== Felis catus CTNNA1 (Catenin alpha 1) [M3VX56] ==

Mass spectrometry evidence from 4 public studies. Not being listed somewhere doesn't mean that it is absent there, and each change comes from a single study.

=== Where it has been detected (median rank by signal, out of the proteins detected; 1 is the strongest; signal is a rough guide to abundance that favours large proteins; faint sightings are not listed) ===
renal cortex	rank 120 of 2600 (1 study)
renal medulla	rank 130 of 2400 (1 study)
heart	rank 250 of 530 (1 study)
oocytes	rank 1000 of 3200 (1 study)
skeletal muscle	rank 1400 of 2100 (1 study)